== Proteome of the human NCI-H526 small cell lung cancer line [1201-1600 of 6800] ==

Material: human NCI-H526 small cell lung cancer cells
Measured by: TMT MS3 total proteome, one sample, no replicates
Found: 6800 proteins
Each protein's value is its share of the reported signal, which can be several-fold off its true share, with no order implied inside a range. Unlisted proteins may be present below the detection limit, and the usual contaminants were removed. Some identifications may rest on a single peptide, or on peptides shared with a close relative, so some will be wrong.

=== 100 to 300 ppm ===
gene_name	name
ABHD14B	Putative protein-lysine deacylase ABHD14B
ABI2	Abl interactor 2
ACP1	Low molecular weight phosphotyrosine protein phosphatase
ACSL1	Long-chain-fatty-acid--CoA ligase 1
ACSL3	Fatty acid CoA ligase Acsl3
ACTR3	Actin-related protein 3
ADD2	Beta-adducin
ADH5	Alcohol dehydrogenase class-3
AFDN	Afadin
AFG2A	ATPase family gene 2 protein homolog A
AHCYL1	S-adenosylhomocysteine hydrolase-like protein 1
AKAP9	A-kinase anchor protein 9
AKT2	RAC-beta serine/threonine-protein kinase
ALDH3A2	Aldehyde dehydrogenase family 3 member A2
ANKMY2	Ankyrin repeat and MYND domain-containing protein 2
ANP32B	Acidic leucine-rich nuclear phosphoprotein 32 family member B
AP1G1	AP-1 complex subunit gamma-1
APEH	Acylamino-acid-releasing enzyme
APEX1	DNA repair nuclease/redox regulator APEX1
APRT	Adenine phosphoribosyltransferase
ARF6	ADP-ribosylation factor 6
ARHGDIA	Rho GDP-dissociation inhibitor 1
ARHGEF16	Rho guanine nucleotide exchange factor 16
ARID1A	AT-rich interactive domain-containing protein 1A
ARID3A	AT-rich interactive domain-containing protein 3A
ARPC1A	Actin-related protein 2/3 complex subunit 1A
ARPC1B	Actin-related protein 2/3 complex subunit 1B
ARPC2	Actin-related protein 2/3 complex subunit 2
ASCC3	Activating signal cointegrator 1 complex subunit 3
ASPSCR1	Tether containing UBX domain for GLUT4
ATP2B2	Plasma membrane calcium-transporting ATPase 2
ATP5PB	ATP synthase peripheral stalk subunit b, mitochondrial
ATP6V1B2	V-type proton ATPase subunit B, brain isoform
ATXN10	Ataxin-10
ATXN2	Ataxin-2
BANF1	Barrier-to-autointegration factor
BCCIP	BRCA2 and CDKN1A-interacting protein
BCKDHB	2-oxoisovalerate dehydrogenase subunit beta, mitochondrial
BLM	RecQ-like DNA helicase BLM
BRD4	Bromodomain-containing protein 4
BTF3L4	Transcription factor BTF3 homolog 4
C1QBP	Complement component 1 Q subcomponent-binding protein, mitochondrial
CAB39	Calcium-binding protein 39
CACNA2D2	Voltage-dependent calcium channel subunit alpha-2/delta-2
CASK	Peripheral plasma membrane protein CASK
CBR1	Carbonyl reductase [NADPH] 1
CBX8	Chromobox protein homolog 8
CCNK	Cyclin-K
CDC42	Cell division control protein 42 homolog
CDC42BPB	Serine/threonine-protein kinase MRCK beta
CDK5	Cyclin-dependent kinase 5
CDK5RAP3	CDK5 regulatory subunit-associated protein 3
CDKN2A	Cyclin-dependent kinase inhibitor 2A
CENPC	Centromere protein C
CHAMP1	Chromosome alignment-maintaining phosphoprotein 1
CHN2	Beta-chimaerin
CLPP	ATP-dependent Clp protease proteolytic subunit, mitochondrial
CLTB	Clathrin light chain B
CNOT3	CCR4-NOT transcription complex subunit 3
COPG2	Coatomer subunit gamma-2
CORO1B	Coronin-1B
COX4I1	Cytochrome c oxidase subunit 4 isoform 1, mitochondrial
COX7C	Cytochrome c oxidase subunit 7C, mitochondrial
CPSF6	Cleavage and polyadenylation specificity factor subunit 6
CSTB	Cystatin-B
CTPS2	CTP synthase 2
DARS2	Aspartate--tRNA ligase, mitochondrial
DCAF1	DDB1- and CUL4-associated factor 1
DCAF13	DDB1- and CUL4-associated factor 13
DCTN2	Dynactin subunit 2
DCUN1D5	DCN1-like protein 5
DDX39A	ATP-dependent RNA helicase DDX39A
DDX50	ATP-dependent RNA helicase DDX50
DDX6	Probable ATP-dependent RNA helicase DDX6
DENR	Density-regulated protein
DGLUCY	D-glutamate cyclase, mitochondrial
DKC1	H/ACA ribonucleoprotein complex subunit DKC1
DLD	Dihydrolipoyl dehydrogenase, mitochondrial
DLG1	Disks large homolog 1
DLGAP4	Disks large-associated protein 4
DNAJA2	DnaJ homolog subfamily A member 2
DNAJB1	DnaJ homolog subfamily B member 1
DNAJB11	DnaJ homolog subfamily B member 11
DNAJC17	DnaJ homolog subfamily C member 17
DNAJC5	DnaJ homolog subfamily C member 5
DNAJC7	DnaJ homolog subfamily C member 7
DNM1L	Dynamin-1-like protein
DRG2	Developmentally-regulated GTP-binding protein 2
DUSP12	Dual specificity protein phosphatase 12
EEA1	Early endosome antigen 1
EHMT2	Histone-lysine N-methyltransferase EHMT2
EIF1AX	Eukaryotic translation initiation factor 1A, X-chromosomal
EIF2AK2	Interferon-induced, double-stranded RNA-activated protein kinase
EIF2B3	Translation initiation factor eIF2B subunit gamma
EIF2B4	Translation initiation factor eIF2B subunit delta
EIF2B5	Translation initiation factor eIF2B subunit epsilon
EIF3G	Eukaryotic translation initiation factor 3 subunit G
EIF3I	Eukaryotic translation initiation factor 3 subunit I
EIF4A2	Eukaryotic initiation factor 4A-II
ELAPOR1	Endosome/lysosome-associated apoptosis and autophagy regulator 1
ELOA	Elongin-A
EPB41	Protein 4.1
ERC1	ELKS/Rab6-interacting/CAST family member 1
ERLIN1	Erlin-1
ESD	S-formylglutathione hydrolase
ESPN	Espin
EWSR1	RNA-binding protein EWS
FAF1	FAS-associated factor 1
FAH	Fumarylacetoacetase
FARSA	Phenylalanine--tRNA ligase alpha subunit
FDXR	NADPH:adrenodoxin oxidoreductase, mitochondrial
FLOT2	Flotillin-2
FNBP1L	Formin-binding protein 1-like
FOXRED1	FAD-dependent oxidoreductase domain-containing protein 1
FRG1	Protein FRG1
FUS	RNA-binding protein FUS
GABPB1	GA-binding protein subunit beta-1
GALM	Galactose mutarotase
GAPVD1	GTPase-activating protein and VPS9 domain-containing protein 1
GATAD2B	Transcriptional repressor p66-beta
GIT1	ARF GTPase-activating protein GIT1
GLYR1	Cytokine-like nuclear factor N-PAC
GNAS	Guanine nucleotide-binding protein G(s) subunit alpha isoforms XLas
GNB1	Guanine nucleotide-binding protein G(I)/G(S)/G(T) subunit beta-1
GOLPH3	Golgi phosphoprotein 3
GPATCH1	G patch domain-containing protein 1
GPKOW	G-patch domain and KOW motifs-containing protein
GPS1	COP9 signalosome complex subunit 1
GRWD1	Glutamate-rich WD repeat-containing protein 1
GTF3C1	General transcription factor 3C polypeptide 1
H2BC12L	Histone H2B type F-S
HAT1	Histone acetyltransferase type B catalytic subunit
HDGFL3	Hepatoma-derived growth factor-related protein 3
HGS	Hepatocyte growth factor-regulated tyrosine kinase substrate
HK2	Hexokinase-2
HLA-C	HLA class I histocompatibility antigen, C alpha chain
HLTF	Helicase-like transcription factor
HMGCL	Hydroxymethylglutaryl-CoA lyase, mitochondrial
HMGN3	High mobility group nucleosome-binding domain-containing protein 3
HNRNPF	Heterogeneous nuclear ribonucleoprotein F
HNRNPLL	Heterogeneous nuclear ribonucleoprotein L-like
HSDL2	Hydroxysteroid dehydrogenase-like protein 2
HSPA6	Heat shock 70 kDa protein 6
IDH3G	Isocitrate dehydrogenase [NAD] subunit gamma, mitochondrial
IK	Protein Red
ILF2	Interleukin enhancer-binding factor 2
ING1	Inhibitor of growth protein 1
INPP5B	Type II inositol 1,4,5-trisphosphate 5-phosphatase
INTS13	Integrator complex subunit 13
INTS4	Integrator complex subunit 4
ITGA6	Integrin alpha-6
ITPA	Inosine triphosphate pyrophosphatase
ITPR2	Inositol 1,4,5-trisphosphate-gated calcium channel ITPR2
KIF11	Kinesin-like protein KIF11
KIF23	Kinesin-like protein KIF23
LANCL1	Glutathione S-transferase LANCL1
LCMT1	Leucine carboxyl methyltransferase 1
LRPAP1	Alpha-2-macroglobulin receptor-associated protein
LYAR	Cell growth-regulating nucleolar protein
LZTFL1	Leucine zipper transcription factor-like protein 1
MACROD1	ADP-ribose glycohydrolase MACROD1
MANF	Mesencephalic astrocyte-derived neurotrophic factor
MAP4K1	Mitogen-activated protein kinase kinase kinase kinase 1
MARCKS	Myristoylated alanine-rich C-kinase substrate
MARCKSL1	MARCKS-related protein
MGME1	Mitochondrial genome maintenance exonuclease 1
MIA3	Transport and Golgi organization protein 1 homolog
MIPEP	Mitochondrial intermediate peptidase
MOB4	MOB-like protein phocein
MON2	Protein MON2 homolog
MRI1	Methylthioribose-1-phosphate isomerase
MRPL11	Large ribosomal subunit protein uL11m
MRPL12	Large ribosomal subunit protein bL12m
MRPL39	Large ribosomal subunit protein mL39
MRPL40	Large ribosomal subunit protein mL40
MRPL58	Large ribosomal subunit protein mL62
MSTO1	Protein misato homolog 1
MT3	Metallothionein-3
MTHFD2	Bifunctional methylenetetrahydrofolate dehydrogenase/cyclohydrolase, mitochondrial
MTREX	Exosome RNA helicase MTR4
MYDGF	Myeloid-derived growth factor
MYO1C	Unconventional myosin-Ic
MYO1D	Unconventional myosin-Id
MYO1E	Unconventional myosin-Ie
NAA10	N-alpha-acetyltransferase 10
NAE1	NEDD8-activating enzyme E1 regulatory subunit
NANS	N-acetylneuraminate-9-phosphate synthase
NAP1L1	Nucleosome assembly protein 1-like 1
NAPA	Alpha-soluble NSF attachment protein
NAPG	Gamma-soluble NSF attachment protein
NBN	Nibrin
NCBP1	Nuclear cap-binding protein subunit 1
NDUFA10	NADH dehydrogenase [ubiquinone] 1 alpha subcomplex subunit 10, mitochondrial
NDUFAF2	NADH dehydrogenase [ubiquinone] 1 alpha subcomplex assembly factor 2
NDUFS3	NADH dehydrogenase [ubiquinone] iron-sulfur protein 3, mitochondrial
NEK9	Serine/threonine-protein kinase Nek9
NELFE	Negative elongation factor E
NHERF1	Na(+)/H(+) exchange regulatory cofactor NHE-RF1
NOMO2	BOS complex subunit NOMO2
NOP2	28S rRNA (cytosine(4447)-C(5))-methyltransferase
NSDHL	Sterol-4-alpha-carboxylate 3-dehydrogenase, decarboxylating
NSRP1	Nuclear speckle splicing regulatory protein 1
NUCKS1	Nuclear ubiquitous casein and cyclin-dependent kinase substrate 1
NUDCD3	NudC domain-containing protein 3
NUP160	Nuclear pore complex protein Nup160
NUP98	Nuclear pore complex protein Nup98-Nup96
NXF1	Nuclear RNA export factor 1
OCIAD2	OCIA domain-containing protein 2
OGT	UDP-N-acetylglucosamine--peptide N-acetylglucosaminyltransferase 110 kDa subunit
ORC3	Origin recognition complex subunit 3
OXSR1	Serine/threonine-protein kinase OSR1
PAFAH1B3	Platelet-activating factor acetylhydrolase IB subunit alpha1
PALS2	Protein PALS2
PARN	Poly(A)-specific ribonuclease PARN
PAWR	PRKC apoptosis WT1 regulator protein
PBK	Lymphokine-activated killer T-cell-originated protein kinase
PBRM1	Protein polybromo-1
PCCB	Propionyl-CoA carboxylase beta chain, mitochondrial
PCID2	PCI domain-containing protein 2
PDK3	[Pyruvate dehydrogenase (acetyl-transferring)] kinase isozyme 3, mitochondrial
PFAS	Phosphoribosylformylglycinamidine synthase
PFDN1	Prefoldin subunit 1
PFDN4	Prefoldin subunit 4
PIP4K2B	Phosphatidylinositol 5-phosphate 4-kinase type-2 beta
PIR	Pirin
PLEKHA7	Pleckstrin homology domain-containing family A member 7
PLS1	Plastin-1
POLR1E	DNA-directed RNA polymerase I subunit RPA49
POLR2H	DNA-directed RNA polymerases I, II, and III subunit RPABC3
PPID	Peptidyl-prolyl cis-trans isomerase D
PPM1A	Protein phosphatase 1A
PPM1B	Protein phosphatase 1B
PPP1R10	Serine/threonine-protein phosphatase 1 regulatory subunit 10
PPP2CB	Serine/threonine-protein phosphatase 2A catalytic subunit beta isoform
PPP4R2	Serine/threonine-protein phosphatase 4 regulatory subunit 2
PPP6C	Serine/threonine-protein phosphatase 6 catalytic subunit
PPT1	Palmitoyl-protein thioesterase 1
PRIM2	DNA primase large subunit
PRKAG1	5'-AMP-activated protein kinase subunit gamma-1
PRKRA	Interferon-inducible double-stranded RNA-dependent protein kinase activator A
PRPF4	U4/U6 small nuclear ribonucleoprotein Prp4
PRRC1	Protein PRRC1
PSMB1	Proteasome subunit beta type-1
PSMB2	Proteasome subunit beta type-2
PSMC3	26S proteasome regulatory subunit 6A
PSMD12	26S proteasome non-ATPase regulatory subunit 12
PSMD4	26S proteasome non-ATPase regulatory subunit 4
PSMD5	26S proteasome non-ATPase regulatory subunit 5
PSMD6	26S proteasome non-ATPase regulatory subunit 6
PSME3	Proteasome activator complex subunit 3
PSMF1	Proteasome inhibitor PI31 subunit
PTBP2	Polypyrimidine tract-binding protein 2
PTGR1	Prostaglandin reductase 1
PTK2	Focal adhesion kinase 1
PTPA	Serine/threonine-protein phosphatase 2A activator
QDPR	Dihydropteridine reductase
RAB1B	Ras-related protein Rab-1B
RAB2A	Ras-related protein Rab-2A
RAB4B	Ras-related protein Rab-4B
RAB8B	Ras-related protein Rab-8B
RABGAP1	Rab GTPase-activating protein 1
RABL3	Rab-like protein 3
RABL6	Rab-like protein 6
RAC1	Ras-related C3 botulinum toxin substrate 1
RAP1B	Ras-related protein Rap-1b
RAP1GDS1	Rap1 GTPase-GDP dissociation stimulator 1
RAVER1	Ribonucleoprotein PTB-binding 1
RBBP7	Histone-binding protein RBBP7
RBBP9	Serine hydrolase RBBP9
RBM15	RNA-binding protein 15
RDH11	Retinol dehydrogenase 11
RDH13	Retinol dehydrogenase 13
REPIN1	DNA-binding protein REPIN1
RFC5	Replication factor C subunit 5
RIGI	Antiviral innate immune response receptor RIG-I
RNASEH2C	Ribonuclease H2 subunit C
RNASET2	Ribonuclease T2
RNF214	RING finger protein 214
RO60	RNA-binding protein RO60
RPL11	Large ribosomal subunit protein uL5
RPL17	Large ribosomal subunit protein uL22
RPL22	Large ribosomal subunit protein eL22
RPL27	Large ribosomal subunit protein eL27
RPL35A	Large ribosomal subunit protein eL33
RPRD1B	Regulation of nuclear pre-mRNA domain-containing protein 1B
RPS11	Small ribosomal subunit protein uS17
RPS19	Small ribosomal subunit protein eS19
RPS26	Small ribosomal subunit protein eS26
RPS6	Small ribosomal subunit protein eS6
RRS1	Ribosome biogenesis regulatory protein homolog
RTF1	RNA polymerase-associated protein RTF1 homolog
RTN3	Reticulon-3
SAMM50	Sorting and assembly machinery component 50 homolog
SARS1	Serine--tRNA ligase, cytoplasmic
SART1	U4/U6.U5 tri-snRNP-associated protein 1
SCAI	Protein SCAI
SCAMP1	Secretory carrier-associated membrane protein 1
SCFD2	Sec1 family domain-containing protein 2
SCML2	Sex comb on midleg-like protein 2
SCRN1	Secernin-1
SCYL1	N-terminal kinase-like protein
SEC63	Translocation protein SEC63 homolog
SEL1L	Protein sel-1 homolog 1
SEPTIN4	Septin-4
SERPINB1	Leukocyte elastase inhibitor
SF1	Splicing factor 1
SF3B6	Splicing factor 3B subunit 6
SH3BGRL	Adapter SH3BGRL
SH3GLB2	Endophilin-B2
SHTN1	Shootin-1
SKIC2	Superkiller complex protein 2
SKIC8	Superkiller complex protein 8
SLC25A11	Mitochondrial 2-oxoglutarate/malate carrier protein
SLC25A12	Electrogenic aspartate/glutamate antiporter SLC25A12, mitochondrial
SLC2A1	Solute carrier family 2, facilitated glucose transporter member 1
SLC37A4	Glucose-6-phosphate exchanger SLC37A4
SLIRP	SRA stem-loop-interacting RNA-binding protein, mitochondrial
SLK	STE20-like serine/threonine-protein kinase
SMARCD1	SWI/SNF-related matrix-associated actin-dependent regulator of chromatin subfamily D member 1
SMARCD2	SWI/SNF-related matrix-associated actin-dependent regulator of chromatin subfamily D member 2
SNW1	SNW domain-containing protein 1
SNX2	Sorting nexin-2
SNX6	Sorting nexin-6
SORT1	Sortilin
SOX9	Transcription factor SOX-9
SPATS2L	SPATS2-like protein
SPG21	Maspardin
SPR	Sepiapterin reductase
SRP14	Signal recognition particle 14 kDa protein
SRP54	Signal recognition particle subunit SRP54
ST14	Suppressor of tumorigenicity 14 protein
STAMBP	STAM-binding protein
STAT1	Signal transducer and activator of transcription 1-alpha/beta
STK3	Serine/threonine-protein kinase 3
STK38	Serine/threonine-protein kinase 38
STK39	STE20/SPS1-related proline-alanine-rich protein kinase
STRN3	Striatin-3
SUCLA2	Succinate--CoA ligase [ADP-forming] subunit beta, mitochondrial
SUDS3	Sin3 histone deacetylase corepressor complex component SDS3
SUPT6H	Transcription elongation factor SPT6
SV2A	Synaptic vesicle glycoprotein 2A
SYAP1	Synapse-associated protein 1
TARS3	Threonine--tRNA ligase 2, cytoplasmic
TBCE	Tubulin-specific chaperone E
TBX3	T-box transcription factor TBX3
TFCP2	Alpha-globin transcription factor CP2
TGOLN2	Trans-Golgi network integral membrane protein 2
THAP12	52 kDa repressor of the inhibitor of the protein kinase
THOC1	THO complex subunit 1
TLE3	Transducin-like enhancer protein 3
TM9SF4	Transmembrane 9 superfamily member 4
TMA16	Translation machinery-associated protein 16
TMED5	Transmembrane emp24 domain-containing protein 5
TMED8	Protein TMED8
TMEM68	DGAT1/2-independent enzyme synthesizing storage lipids
TMEM87A	Transmembrane protein 87A
TMX3	Protein disulfide-isomerase TMX3
TOMM5	Mitochondrial import receptor subunit TOM5 homolog
TOX4	TOX high mobility group box family member 4
TPMT	Thiopurine S-methyltransferase
TRAPPC3	Trafficking protein particle complex subunit 3
TRIP11	Thyroid receptor-interacting protein 11
TRMT1L	tRNA (guanine(27)-N(2))-dimethyltransferase
TRMT5	tRNA (guanine(37)-N(1))-methyltransferase
TRMT61A	tRNA (adenine(58)-N(1))-methyltransferase catalytic subunit TRMT61A
TSFM	Elongation factor Ts, mitochondrial
TSNAX	Translin-associated protein X
TTLL12	Tubulin--tyrosine ligase-like protein 12
TUBGCP2	Gamma-tubulin complex component 2
UAP1	UDP-N-acetylhexosamine pyrophosphorylase
UBA5	Ubiquitin-like modifier-activating enzyme 5
UBE2D3	Ubiquitin-conjugating enzyme E2 D3
UBQLN4	Ubiquilin-4
UBR7	Putative E3 ubiquitin-protein ligase UBR7
UBXN1	UBX domain-containing protein 1
UQCRH	Cytochrome b-c1 complex subunit 6, mitochondrial
USO1	General vesicular transport factor p115
USP15	Ubiquitin carboxyl-terminal hydrolase 15
USP24	Ubiquitin carboxyl-terminal hydrolase 24
VAPB	Vesicle-associated membrane protein-associated protein B/C
VPS13C	Intermembrane lipid transfer protein VPS13C
VPS33B	Vacuolar protein sorting-associated protein 33B
WASHC2A	WASH complex subunit 2A
WASHC5	WASH complex subunit 5
WASL	Actin nucleation-promoting factor WASL
WDHD1	WD repeat and HMG-box DNA-binding protein 1
WDR11	WD repeat-containing protein 11
WDR12	Ribosome biogenesis protein WDR12
XPOT	Exportin-T
YBX3	Y-box-binding protein 3
YRDC	Threonylcarbamoyl-AMP synthase
YTHDC1	YTH domain-containing protein 1
YTHDF1	YTH domain-containing family protein 1
YWHAH	14-3-3 protein eta
YWHAQ	14-3-3 protein theta
ZCCHC8	Zinc finger CCHC domain-containing protein 8
ZFP91	E3 ubiquitin-protein ligase ZFP91
ZFR	Zinc finger RNA-binding protein
ZMYM4	Zinc finger MYM-type protein 4
ZPR1	Zinc finger protein ZPR1